C1orf162 (Transmembrane protein C1orf162), Homo sapiens [Q8NEQ5]

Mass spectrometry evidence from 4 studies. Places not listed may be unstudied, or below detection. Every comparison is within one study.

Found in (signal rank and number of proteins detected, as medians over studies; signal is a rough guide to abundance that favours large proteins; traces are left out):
- blood neutrophils [rank 1500 of 4200 (2 studies, 350 to 2600)]
- neutrophils [rank 1800 of 5000 (1 study)]
- peripheral blood mononuclear cells [rank 4200 of 6600 (1 study)]

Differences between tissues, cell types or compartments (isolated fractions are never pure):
- membrane/organelle fraction vs cytosol, resting cells [Homo sapiens CD4+ T cells]: 4.5x higher (n=3)